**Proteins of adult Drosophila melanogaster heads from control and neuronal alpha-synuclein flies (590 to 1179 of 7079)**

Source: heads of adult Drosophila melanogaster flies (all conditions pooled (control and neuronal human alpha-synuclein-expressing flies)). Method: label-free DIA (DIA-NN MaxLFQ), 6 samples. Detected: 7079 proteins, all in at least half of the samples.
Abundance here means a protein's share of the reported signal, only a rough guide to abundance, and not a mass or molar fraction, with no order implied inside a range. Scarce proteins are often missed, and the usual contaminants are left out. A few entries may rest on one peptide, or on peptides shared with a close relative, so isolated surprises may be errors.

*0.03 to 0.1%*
Ace (Acetylcholinesterase)
AP-2mu (Adaptor protein complex 2, mu subunit, isoform A)
bic (Transcription factor BTF3)
brp (Bruchpilot, isoform J)
CG9231 (UPF0389 protein CG9231)
CLIP-190 (Restin homolog)
DAT (Sodium-dependent dopamine transporter)
Dmel\CG12134 (WD repeat-containing protein 89)
Dmel\CG1440 (Bleomycin hydrolase)
Dmel\CG31548 (Ketoreductase domain-containing protein)
Dmel\CG6983 (Adipose-secreted signaling protein)
Dmel\CG8778 (SD19268p)
EndoB (Endophilin-A)
Gart (Trifunctional purine biosynthetic protein adenosine-3)
Glt (Glutactin)
mts (Serine/threonine-protein phosphatase PP2A)
Nlp (Nucleoplasmin-like protein)
Pep (Zinc finger protein on ecdysone puffs)
prom (Prominin, isoform D)
Pu (GTP cyclohydrolase 1)
Rab5 (Ras-related protein Rab5)
Rab6 (Ras-related protein Rab6)
RpLP2 (Large ribosomal subunit protein P2)
Sec61beta (Protein transport protein Sec61 subunit beta)
SF2 (Splicing factor, arginine/serine-rich 1)
SmydA-9 (SET and MYND domain containing, arthropod-specific, member 9, isoform A)
Snap25 (Synaptosomal-associated protein 25)
SP170 (Peptidase S1 domain-containing protein)
tmod (Tropomodulin, isoform N)
Tudor-SN (Staphylococcal nuclease domain-containing protein 1)
vib (Vibrator, isoform B)

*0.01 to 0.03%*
152078_at (glutaryl-CoA dehydrogenase (ETF))
26-29-p (26-29kD-proteinase)
Abcd1 (ATP-binding cassette sub-family D member 1)
Abcd3 (ATP-binding cassette sub-family D member 3)
Acer (Angiotensin-converting enzyme-related protein)
Acox1 (Acyl-coenzyme A oxidase 1)
Acsx3 (Acyl-CoA synthetase X3)
Act88F (Actin, indirect flight muscle)
AdSL (Adenylosuccinate lyase)
Ae2 (Anion exchange protein)
Afg3l2 (AFG3 like matrix AAA peptidase subunit 2, isoform A)
Agpat3 (1-Acylglycerol-3-phosphate O-acyltransferase 3, isoform E)
Agxt (Alanine--glyoxylate aminotransferase)
AhcyL1 (Adenosylhomocysteinase-like 1)
Ak3 (GTP:AMP phosphotransferase, mitochondrial)
Akap200 (A-kinase anchor protein 200)
ALiX (ALG-2 interacting protein X)
alphaCOP (Coatomer subunit alpha)
AMPdeam (AMP deaminase)
Amph (Endophilin-A)
Amy-p/Amy-d (Alpha-amylase A)
Ank (Ankyrin, isoform B)
anon-EST:Posey161 (GEO07179p1)
anon-WO0172774.138 (GM09977p)
anon-WO0172774.89 (Uncharacterized protein, isoform A)
anon-WO02059370.13 (Carboxypeptidase)
AnxB10 (Annexin B10)
AnxB11 (Annexin B11)
AOX1 (Aldehyde oxidase 1)
Arc42 (Short-chain specific acyl-CoA dehydrogenase, mitochondrial)
Arf6 (ADP-ribosylation factor 6)
Arl6IP1 (ADP-ribosylation factor-like protein 6-interacting protein 1)
Arlr (Endoribonuclease Arlr)
Arp1 (Actin-related protein 1)
Arp3 (Actin-related protein 3)
AsnRS (Asparagine--tRNA ligase)
AspRS (Aspartate--tRNA ligase, cytoplasmic)
Atat (Alpha-tubulin N-acetyltransferase 1)
Atg8a (Autophagy-related 8a, isoform A)
atl (Atlastin)
Atox1 (Antioxidant 1 copper chaperone, isoform B)
babos (Babos, isoform A)
Bbd (Uncharacterized protein, isoform A)
BcDNA:LD28680 (Uncharacterized protein)
BcDNA:RE30174 (CG16985 protein)
BcDNA:RE63412 (E2 ubiquitin-conjugating enzyme)
BcDNA:RH09070 (RH09070p)
BcDNA:RH27395 (Uncharacterized protein, isoform O)
BcDNA:RH44966 (RH13652p)
bcn92 (LYR motif-containing protein 4 homolog)
bel (ATP-dependent RNA helicase bel)
BEST:CK00496 (Uncharacterized protein, isoform A)
BEST:GH25016 (RE42475p)
betaCOP (Coatomer subunit beta)
boca (LDLR chaperone boca)
bor (ATPase family AAA domain-containing protein 3A homolog)
boss (Protein bride of sevenless)
bsf (Bicoid stability factor)
bsk (Stress-activated protein kinase JNK)
bumpel (Brother of rumpel)
BVR (TA01656p1)
BVRA (Trans-1,2-dihydrobenzene-1,2-diol dehydrogenase)
CAH1 (Carbonic anhydrase)
CAHbeta (Carbonic anhydrase)
CalpA (Calpain-A)
Calx (Na/Ca-exchange protein, isoform G)
CaMKI (Calcium/calmodulin dependent protein kinase I)
Cand1 (Cullin-associated NEDD8-dissociated protein 1)
CASK (Peripheral plasma membrane protein CASK)
CCT2 (CCT-beta)
CCT3 (T-complex protein 1 subunit gamma)
CCT6 (Chaperonin containing TCP1 subunit 6)
CCT8 (CCT-theta)
Cdc42 (Cdc42 homolog)
Cdep (Moesin/ezrin/radixin homolog 1)
cdm (Importin-13)
CG10135 (MIP06012p)
CG10727 (Uncharacterized protein, isoform A)
CG117799 (Mitochondrial import inner membrane translocase subunit TIM44)
CG12562 (Aldose 1-epimerase)
CG1354 (Obg-like ATPase 1)
CG14762-RA (MIP14966p)
CG15055 (Uncharacterized protein, isoform E)
CG15655 (Uncharacterized protein, isoform D)
CG17041 (Uncharacterized protein, isoform E)
CG2176 (VhaAC45-related protein, isoform B)
CG2640 (GH28833p)
CG31063 (Uridine diphosphate glucose pyrophosphatase NUDT14)
CG3107 (Presequence protease, mitochondrial)
CG32500 (NFU1 iron-sulfur cluster scaffold homolog, mitochondrial)
CG3364 (GH17623p)
CG42540 (Band 7 protein CG42540)
CG5171-RC (Trehalose 6-phosphate phosphatase)
CG5364 (Dolichyl-diphosphooligosaccharide--protein glycosyltransferase subunit 1)
CG5532 (Transmembrane protein 14 homolog)
CG7072 (GEO11286p1)
CG8306 (Putative fatty acyl-CoA reductase CG8306)
CG8858 (Proteasome-associated protein ECM29 homolog)
CG9132 (NECAP-like protein CG9132)
CG9338 (UPAR/Ly6 domain-containing protein CG9338)
CG9480 (Uncharacterized protein, isoform B)
ChAT (Choline O-acetyltransferase)
Chchd3 (Coiled-coil-helix-coiled-coil-helix domain containing 3)
CK01296 (Signal sequence receptor subunit gamma)
CkIIbeta (Casein kinase II subunit beta)
Clc (Clathrin light chain)
clu (Protein clueless)
Cnx99A (Calnexin 99A, isoform A)
Col4a1 (Collagen alpha-1(IV) chain)
Cont (Contactin)
Coprox (Oxygen-dependent coproporphyrinogen-III oxidase)
coro (Coronin)
COX5A (Cytochrome c oxidase subunit 5A, mitochondrial)
cPges (Cytosolic Prostaglandin E synthase)
Cpr (NADPH--cytochrome P450 reductase)
Cpr62Bb (Cuticular protein 62Bb, isoform A)
Cpr64Aa (Cuticular protein 64Aa)
Cpr66D (Cuticular protein 66D)
CRAT (Carnitine O-Acetyl-Transferase, isoform A)
CT19169 (GH09241p)
CT34439 (Juvenile hormone binding protein 3, isoform A)
CT9987 (GH07301p)
Ctl1 (Choline transporter-like 1)
CtsF (Cathepsin F)
CtsK2 (RH39096p)
Cyp28a5 (Probable cytochrome P450 28a5)
Cyp305a1 (Probable cytochrome P450 305a1)
Cyp4ac1 (Probable cytochrome P450 4ac1)
Cyp6a20 (Probable cytochrome P450 6a20)
Cyp6g1 (Cytochrome P450 6g1)
Cyp9b2 (Cytochrome P450 9b2)
Cyp9f2 (Probable cytochrome P450 9f2)
D1 (Chromosomal protein D1)
Dbp73D (Probable ATP-dependent RNA helicase Dbp73D)
Desat1 (Desaturase 1, isoform A)
Dhc64C (Dynein heavy chain, cytoplasmic)
DhpD (Guanine deaminase)
Dhrs4 (Dehydrogenase/reductase 4)
Dic1 (BcDNA.GH02431)
Dip-B (Dipeptidase B, isoform A)
dlg1 (Disks large 1 tumor suppressor protein)
Dmel\CG10098 (LD30995p)
Dmel\CG10184 (LD34157p)
Dmel\CG10512 (Uncharacterized protein, isoform A)
Dmel\CG10550 (Uncharacterized protein, isoform B)
Dmel\CG11127 (GH12965p)
Dmel\CG11151 (GEO07753p1)
Dmel\CG11309 (LD40450p)
Dmel\CG11474 (Sugar phosphate phosphatase)
Dmel\CG11594 (FGGY carbohydrate kinase domain-containing protein)
Dmel\CG11964 (LD41978p)
Dmel\CG11980 (RE51612p)
Dmel\CG1213 (GH17672p)
Dmel\CG12171 (RE01652p)
Dmel\CG12237 (LP01149p)
Dmel\CG1236 (Glyoxylate reductase/hydroxypyruvate reductase)
Dmel\CG13220 (GEO09659p1)
Dmel\CG13887 (Endoplasmic reticulum transmembrane protein)
Dmel\CG14259 (IP09473p)
Dmel\CG15211 (RE01453p)
Dmel\CG1532 (Glyoxalase domain-containing protein 4)
Dmel\CG1635 (LD44914p)
Dmel\CG1648 (Uncharacterized protein, isoform B)
Dmel\CG1674 (Uncharacterized protein, isoform L)
Dmel\CG17124 (GEO07393p1)
Dmel\CG17544 (Acyl-coenzyme A oxidase)
Dmel\CG17816 (Nuclear protein MDM1)
Dmel\CG17919 (GH14494p)
Dmel\CG1902 (SD04017p)
Dmel\CG2004 (LD10016p)
Dmel\CG2233 (GH20802p)
Dmel\CG30054 (Guanine nucleotide-binding protein subunit alpha)
Dmel\CG30069 (SAXO downstream of blistered)
Dmel\CG30122 (Uncharacterized protein, isoform C)
Dmel\CG30197 (GEO08105p1)
Dmel\CG3088 (GH14734p)
Dmel\CG31140 (Diacylglycerol kinase)
Dmel\CG31195 (MIP05539p)
Dmel\CG31313 (GEO08217p1)
Dmel\CG32638 (FI19011p1)
Dmel\CG33926 (Uncharacterized protein, isoform A)
Dmel\CG3397 (GH17980p)
Dmel\CG3663 (Isochorismatase domain-containing protein 1)
Dmel\CG3999 (Glycine cleavage system P protein)
Dmel\CG4115 (LD12305p)
Dmel\CG4390 (S-formylglutathione hydrolase)
Dmel\CG4462 (IP21853p)
Dmel\CG4829 (Uncharacterized protein, isoform B)
Dmel\CG4842 (Fat body protein 2)
Dmel\CG5023 (GH21596p)
Dmel\CG5044 (3-hydroxyisobutyryl-CoA hydrolase, mitochondrial)
Dmel\CG5597 (GH04238p)
Dmel\CG5618 (LP10922p)
Dmel\CG5653 (Amino_oxidase domain-containing protein)
Dmel\CG5793 (oxaloacetate tautomerase)
Dmel\CG5958 (MIP26555p1)
Dmel\CG6028 (GH23390p)
Dmel\CG6178 (Luciferin 4-monooxygenase)
Dmel\CG6180 (GH25425p)
Dmel\CG6415 (Aminomethyltransferase)
Dmel\CG6908 (Uncharacterized protein, isoform A)
Dmel\CG7888 (Uncharacterized protein, isoform B)
Dmel\CG7966 (Methanethiol oxidase)
Dmel\CG7997 (Alpha-galactosidase)
Dmel\CG8132 (omega-amidase)
Dmel\CG8500 (FI18258p1)
Dmel\CG8507 (LD29322p)
Dmel\CG8547 (Uncharacterized protein, isoform C)
Dmel\CG8861 (Uncharacterized protein, isoform B)
Dmel\CG8888 (GH26015p)
Dmel\CG8993 (GEO01508p1)
Dmel\CG9331 (Glyoxylate reductase/hydroxypyruvate reductase)
Dmel\CG9360 (RH17287p)
Dmel\CG9399 (Mitochondrial pyruvate carrier)
Dmel\CG9812 (Uncharacterized protein, isoform D)
Dmel\CG9953 (Serine protease K12H4.7)
Dnah3 (Dynein, axonemal, heavy chain 3, isoform D)
Dp1 (Dodeca-satellite-binding protein 1, isoform A)
DppIII (Dipeptidyl peptidase 3)
Drep2 (DNAation factor-related protein 2, isoform B)
drk (Growth factor receptor-bound protein 2)
Drp1 (Dynamin-1-like protein)
e (Beta-alanyl-bioamine nonribosomal peptide synthetase ebony)
Eb1 (Eb1, isoform F)
Ech1
eEF1beta (Probable elongation factor 1-beta)
eff (Ubiquitin-conjugating enzyme E2-17 kDa)
EG:152A3.3 (EG:152A3.3 protein)
eIF2alpha (Eukaryotic translation initiation factor 2 subunit 1)
eIF2beta (Eukaryotic translation initiation factor 2 subunit 2)
eIF2gamma (Eukaryotic translation initiation factor 2 subunit 3)
eIF3a (Eukaryotic translation initiation factor 3 subunit A)
eIF3b (Eukaryotic translation initiation factor 3 subunit B)
eIF3c (Eukaryotic translation initiation factor 3 subunit C)
eIF3h (Eukaryotic translation initiation factor 3 subunit H)
eIF4H1 (Eukaryotic translation initiation factor 4H)
Eip55E (Gamma-cystathionase)
elav (Protein elav)
emp (Epithelial membrane protein, isoform B)
endos (Endosulfine, isoform A)
EP(2)2054 (RNA helicase)
ERp44 (Endoplasmic reticulum protein 44, isoform A)
Fas2 (Fasciclin-2)
Fas3 (Fasciclin-3)
Fcp1 (RNA polymerase II subunit A C-terminal domain phosphatase)
FeCh (Ferrochelatase, mitochondrial)
Fib (rRNA 2'-O-methyltransferase fibrillarin)
Fim (FI19014p1)
Flo2 (Flotillin-2)
flw (Serine/threonine-protein phosphatase beta isoform)
fray (Non-specific serine/threonine protein kinase)
Frq1 (Frequenin-1)
fwe (Calcium channel flower)
G6pd (Glucose-6-phosphate 1-dehydrogenase)
Galphas (G protein alpha s subunit)
Galt (Probable galactose-1-phosphate uridylyltransferase)
gammaCOP (Coatomer subunit gamma)
gammaSnap1 (Gamma-soluble NSF attachment protein)
Gcat (2-amino-3-ketobutyrate coenzyme A ligase, mitochondrial)
Gclm (GCS light chain)
Gel (Gelsolin)
GILT1 (GILT-like protein 1)
Girdin (Girdin, isoform A)
gish (Gilgamesh, isoform L)
Glo1 (Glyoxalase I)
Gnpda (Glucosamine-6-phosphate deaminase)
Gp93 (Heat shock protein 83)
Grx1 (Glutaredoxin-2, mitochondrial)
Gs1l (Probable pseudouridine-5'-phosphatase)
Gss2 (Glutathione synthetase)
GstE3 (FI01423p)
GstE6 (Glutathione S transferase E6)
GstO3 (Glutathione S transferase O3)
GstS1 (Glutathione S-transferase S1)
GstT1 (Glutathione S transferase T1)
Gycalpha99B (Head-specific guanylate cyclase)
Hao (FMN hydroxy acid dehydrogenase domain-containing protein)
HBS1 (Protein HBS1)
Hex-A (Phosphotransferase)
Hexo2 (Beta-N-acetylhexosaminidase)
HINT1 (Histidine triad nucleotide binding protein 1, isoform A)
HisT (Choline/ethanolamine transporter FLVCR1)
Hmu (Adipocyte plasma membrane-associated protein Hemomucin)
Hn (Protein henna)
hoip (NHP2-like protein 1 homolog)
Hpd (4-hydroxyphenylpyruvate dioxygenase)
Hrb87F (Heterogeneous nuclear ribonucleoprotein 87F)
Hsp26 (Heat shock protein 26)
Hykk (Hydroxylysine kinase)
IA-2 (IA-2 protein tyrosine phosphatase, isoform C)
Idgf2 (Chitinase-like protein Idgf2)
ImpL2 (Neural/ectodermal development factor IMP-L2)
Indy (Protein I'm not dead yet)
Inx3 (Innexin inx3)
Jabba (Jabba, isoform C)
Jhbp14 (BcDNA.GH05536)
Jheh2 (Epoxide hydrolase)
Jupiter (Microtubule-associated protein Jupiter)
Jwa (PRA1 family protein)
Kap-alpha3 (Importin subunit alpha)
Karybeta3 (FI07923p)
Khc (Kinesin heavy chain)
Kr-h2 (Krueppel homolog 2)
kst (Karst, isoform E)
Ktl (GH08630p)
Kyat (FI04487p)
l(1)G0320 (Signal sequence receptor subunit alpha)
l(2)01289 (Lethal (2) 01289, isoform F)
l(2)34Fc (Defense protein l(2)34Fc)
l(2)gl (Lethal(2) giant larvae protein)
l(2)k09913 (LD15586p)
L2HGDH (L-2-hydroxyglutarate dehydrogenase, mitochondrial)
Lac (Lachesin)
LamC (Lamin-C)
LanA (Laminin subunit alpha)
lark (RNA-binding protein lark)
Ldh (L-lactate dehydrogenase)
Letm1 (Mitochondrial proton/calcium exchanger protein)
LManII (Alpha-mannosidase)
Lsd-2 (Lipid storage droplets surface-binding protein 2)
Lsp1beta (Larval serum protein 1 beta chain)
lwr (Dorsal interacting protein 4)
Mal-A5 (alpha-glucosidase)
Mal-B2 (Maltase B2, isoform E)
Marc (FI02892p)
Mccc1 (GM14617p)
Mcr (LD23292p)
Mdr65 (Multidrug resistance protein homolog 65)
me31B (ATP-dependent RNA helicase me31b)
Mgtor (Nucleoprotein TPR)
Mipp1 (Multiple inositol polyphosphate phosphatase 1)
Mo25 (Protein Mo25)
Mp20 (Muscle-specific protein 20)
Mpi (Mannose-6-phosphate isomerase)
MSBP (LD12946p)
mt:Cyt-b (Cytochrome b)
mt:ND1 (NADH-ubiquinone oxidoreductase chain 1)
mt:ND5 (NADH-ubiquinone oxidoreductase chain 5)
Mtap (S-methyl-5'-thioadenosine phosphorylase)
mtd (Mustard, isoform V)
Mthfs (5-formyltetrahydrofolate cyclo-ligase)
mub (Mushroom-body expressed, isoform K)
mus302 (RING-type E3 ubiquitin transferase)
Ncc69 (Sodium chloride cotransporter 69, isoform E)
Nckx30C (Sodium/potassium/calcium exchanger Nckx30C)
ND-13A (NADH dehydrogenase [ubiquinone] iron-sulfur protein 6, mitochondrial)
ND-B16.6 (Complex I-B16.6)
ND-SGDH (Complex I-SGDH)
NdufA3 (NADH dehydrogenase [ubiquinone] 1 alpha subcomplex subunit 3)
Nfs1 (Cysteine desulfurase, mitochondrial)
ninaA (Peptidyl-prolyl cis-trans isomerase, rhodopsin-specific isozyme)
Non2 (LD45195p)
Nopp140 (Nopp140, isoform E)
nrv1 (Sodium/potassium-transporting ATPase subunit beta-1)
Nrx-IV (Neurexin-4)
Nt5b (5' nucleotidase B, isoform G)
Nt5c (FI20020p1)
Ntf-2 (NTF2-related export protein)
Nuak (Nuak1 ortholog, isoform M)
Nup358 (E3 SUMO-protein ligase RanBP2)
Oadh (Probable 2-oxoadipate dehydrogenase complex component E1 homolog)
Oat (Ornithine aminotransferase, mitochondrial)
Obp19d (General odorant-binding protein 19d)
Opa1 (Dynamin-like 120 kDa protein, form S1)
Ost48 (Dolichyl-diphosphooligosaccharide--protein glycosyltransferase 48 kDa subunit)
OstDelta (Dolichyl-diphosphooligosaccharide--protein glycosyltransferase subunit 2)
OtopLc (Proton channel OtopLc)
p38b (Mitogen-activated protein kinase p38b)
P5cr (Pyrroline-5-carboxylate reductase)
pAbp (Polyadenylate-binding protein)
path (Proton-coupled amino acid transporter-like protein pathetic)
Pdk ([Pyruvate dehydrogenase (acetyl-transferring)] kinase, mitochondrial)
Pdp (GM14286p)
Pdpr (FI22513p1)
pepCG10602 (Leukotriene A(4) hydrolase)
Pepck1 (Phosphoenolpyruvate carboxykinase [GTP])
Pfas (Phosphoribosylformylglycinamidine synthase)
Pfrx (6-phosphofructo-2-kinase)
PIP4K (Phosphatidylinositol 5-phosphate 4-kinase, isoform A)
Pisd (Phosphatidylserine decarboxylase proenzyme, mitochondrial)
Pka-R1 (cAMP-dependent protein kinase type I regulatory subunit)
Pkc53E (Protein kinase C, brain isozyme)
Pkc98E (Protein kinase C)
Plc21C (1-phosphatidylinositol 4,5-bisphosphate phosphodiesterase classes I and II)
Pld3 (GM01519p)
pnut (Protein peanut)
pot (GH09980p)
Pp1alpha-96A (Serine/threonine-protein phosphatase alpha-1 isoform)
Pp2B-14D (Serine/threonine-protein phosphatase 2B catalytic subunit 2)
Ppn (Papilin)
Ppox (Protoporphyrinogen oxidase)
primo-1 (Low molecular weight phosphotyrosine protein phosphatase 1)
Pripl4 (Uncharacterized protein, isoform C)
PRL-1 (PRL-1 phosphatase)
Prosalpha2 (Proteasome subunit alpha type-2)
Prosalpha4 (Proteasome subunit alpha type-7-1)
Prosbeta2 (Proteasome subunit beta)
Prosbeta4 (Proteasome subunit beta)
Prosbeta5 (Proteasome subunit beta)
Prosbeta6 (Proteasome subunit beta type-1)
Prosbeta7 (Proteasome subunit beta type-4)
prtp (Thioredoxin domain-containing protein 5 homolog)
Psa (Puromycin-sensitive aminopeptidase)
Pur-alpha (Purine-rich binding protein-alpha, isoform B)
QIL1 (MICOS complex subunit MIC13 homolog QIL1)
Rab2 (Ras-related protein Rab-2)
Rab7 (Ras-related protein Rab7)
Rac2 (Ras-related protein Rac2)
rad50 (DNA repair protein RAD50)
Rala (Ras-related protein Ral-a)
Ran (GTP-binding nuclear protein Ran)
Ras85D (Ras-like protein 1)
Rbp1 (RNA-binding protein 1)
rdgB (Protein retinal degeneration B)
rdgC (Serine/threonine-protein phosphatase rdgC)
Reg-2 (Rhythmically expressed gene 2 protein)
Rh50 (Rh50, isoform D)
rhea (Rhea, isoform B)
Rheb (GTP-binding protein Rheb homolog)
RhoGAP68F (Rho GTPase-activating protein 68F)
RhoGAP93B (Rho GTPase-activating protein 39)
RhoGDI (Rho GDP-dissociation inhibitor 3)
Rm62 (ATP-dependent RNA helicase p62)
RpL29 (Large ribosomal subunit protein eL29)
RpL35 (60S ribosomal protein L35)
RpL36A (IP17351p)
RpL37-1 (Large ribosomal subunit protein eL37A)
RpL37A (Large ribosomal subunit protein eL43)
Rpn1 (26S proteasome non-ATPase regulatory subunit 2)
Rpn11 (26S proteasome non-ATPase regulatory subunit 14)
Rpn12 (26S proteasome non-ATPase regulatory subunit 8)
Rpn2 (26S proteasome non-ATPase regulatory subunit 1)
Rpn3 (Probable 26S proteasome non-ATPase regulatory subunit 3)
Rpn5 (GH11341p)
Rpn6 (26S proteasome non-ATPase regulatory subunit 11)
Rpn7 (26S proteasome non-ATPase regulatory subunit 6)
Rpn8 (26S proteasome non-ATPase regulatory subunit 7)
Rpn9 (26S proteasome non-ATPase regulatory subunit 13)
RpS11 (Small ribosomal subunit protein uS17)
RpS21 (Small ribosomal subunit protein eS21)
RpS24 (40S ribosomal protein S24)
RpS29 (Small ribosomal subunit protein uS14)
Rpt1 (26S proteasome regulatory subunit 7)
Rpt2 (26S proteasome regulatory subunit 4)
Rpt3 (26S proteasome regulatory complex subunit p48A)
Rpt4 (Regulatory particle triple-A ATPase 4)
Rpt6 (26S proteasome regulatory subunit 8)
Rsf1 (RNA-binding protein Rsf1)
rump (FI21236p1)
Sams (S-adenosylmethionine synthase)
Sara (Zinc finger FYVE domain-containing protein)
Sc2 (Very-long-chain enoyl-CoA reductase)
SC35 (LD32469p)
scb (Integrin alpha-PS3)
Sccpdh1 (AT14148p)
Scot (Succinyl-CoA:3-ketoacid-coenzyme A transferase, mitochondrial)
Scp1 (GH15296p)
ScsbetaG (Succinate--CoA ligase)
sdk (Protein sidekick)
Sec13 (Protein SEC13 homolog)
Sec23 (Protein transport protein SEC23)
Sec24CD (Secretory 24CD, isoform C)
Sec61alpha (DSec61alpha)
SerRS (Seryl-tRNA synthetase)
Sfxn2 (Sideroflexin-2)
sgg (Protein kinase shaggy)
Sh3beta (SH3 domain-binding glutamic acid-rich protein homolog)
shg (DE-cadherin)
shot (Short stop, isoform H)
shtd (Anaphase-promoting complex subunit 1)
shv (DnaJ homolog shv)
side-VIII (Sidestep VIII, isoform B)
sif (Protein still life, isoform SIF type 1)
sinu (Sinuous)
Sip1 (GH04176p)
sls (Titin)
SmB (Small nuclear ribonucleoprotein-associated protein B)
smt3 (Small ubiquitin-related modifier)
Snoo (Sno oncogene, isoform B)
snu (Snustorr, isoform A)
SpdS (Spermidine synthase, isoform A)
SPE (Spaetzle-processing enzyme)
Sph35 (Phenoloxidase-activating factor 2)
spidey (RH59310p)
Sply (Sphingosine-1-phosphate lyase)
Spn42Da (Serpin 4)
Spn43Ab (FI01422p)
Spn55B (SD11922p)
SPoCk (Secretory pathway calcium atpase, isoform G)
Sps1 (Inactive selenide, water dikinase-like protein)
Stip1 (Stress-induced-phosphoprotein 1)
stol (Stolid, isoform H)
Strn-Mlck (Stretchin-Mlck, isoform U)
Stt3A (Dolichyl-diphosphooligosaccharide--protein glycotransferase)
STUB1 (Carboxy terminus of Hsp70-interacting protein)
Su(P) (Microsomal prostaglandin E synthase 2)
Su(var)205 (Heterochromatin protein 1)
Surf4 (Surfeit locus protein 4 homolog)
Synd (Syndapin, isoform C)
Synj (Phosphoinositide 5-phosphatase)
Syp (Syncrip, isoform Q)
T48 (GM18993p)
Tapdelta (Signal sequence receptor subunit delta)
tau (Microtubule-associated protein)
TFAM (Mitochondrial transcription factor A, isoform B)
Tg (protein-glutamine gamma-glutamyltransferase)
ThrRS (Threonyl-tRNA synthetase)
Tmem214 (AT01533p)
to (Protein takeout)
tobi (RE74917p)
Tom20 (LD34461p)
TpnC25D (GEO07854p1)
TppII (Tripeptidyl-peptidase 2)
Trc8 (Protein TRC8 homolog)
Treh (Trehalase)
Tret1 (Trehalose transporter 1)
TrpRS-m (Tryptophanyl-tRNA synthetase)
Trx2 (Thioredoxin-2)
Tsf2 (Transferrin 2)
Tsp42Ea (Tetraspanin)
Tsp42Ee (Tetraspanin)
Tsp42Ef (Tetraspanin)
Tsp96F (Tetraspanin)
Tspo (GH02075p)
twr (Signal peptidase complex catalytic subunit SEC11)
Txl (AT08565p)
TyrRS (Tyrosine--tRNA ligase)
tzn (Tenzing norgay, isoform C)
Uba2 (SUMO-activating enzyme subunit)
Ubc10 (Ubiquitin-conjugating enzyme E2-18 kDa)
Uev1A (GEO06356p1)
Ufd1 (Ubiquitin fusion degradation protein 1 homolog)
Ugt35B1 (UDP-glucuronosyltransferase)
Ugt49C1 (UDP-glucuronosyltransferase)
ukar (FI01405p)
unc-104 (Kinesin-like protein unc-104)
Unc-115a (Uncoordinated 115a, isoform B)
Urod (Uroporphyrinogen decarboxylase)
Usp5 (Ubiquitin carboxyl-terminal hydrolase)
uzip (Protein unzipped)
vari (FI17352p1)
VGlut (Vesicular glutamate transporter, isoform A)
VGlut2 (Sialin)
Vha100-2 (V-type proton ATPase subunit a)
Vha14-1 (V-type proton ATPase subunit F 1)
VhaAC45 (V-type proton ATPase subunit S1)
vig (LD07162p)
Vinc (Vinculin)
Vps15 (Vacuolar protein sorting 15, isoform A)
Vps29 (Vacuolar protein sorting-associated protein 29)
Vps4 (Vesicle-fusing ATPase)
wdb (Widerborst, isoform H)
whd (Carnitine O-palmitoyltransferase)
yellow-c (Protein yellow)
Ykt6 (LD34211p)
yps (LD37574p)
zip (Myosin heavy chain, non-muscle)
zormin (Zormin, isoform J)
zyd (Zydeco, isoform F)